MMS19, MMS19 nucleotide excision repair protein homolog, Bos taurus [E1BP36]

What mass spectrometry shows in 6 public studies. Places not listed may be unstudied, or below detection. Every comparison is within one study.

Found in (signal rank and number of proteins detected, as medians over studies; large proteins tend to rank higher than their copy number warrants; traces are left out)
- myoblasts	no. 1000 of 4800 (1 study)
- kidney	no. 1900 of 5200 (1 study)
- granulosa cells	no. 1800 of 4100 (1 study)
- arcuate nucleus	no. 2100 of 4300 (1 study)
- MDBK cells	no. 1800 of 3100 (1 study)
- MDBK cells (Bos taurus with Caprine alphaherpesvirus 1)	no. 1900 of 3100 (1 study)

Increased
- heat inactivation after EV depletion vs heat inactivation before EV depletion, in small extracellular vesicles isolated by ultracentrifugation from foetal bovine serum: 1.5-fold (n=3)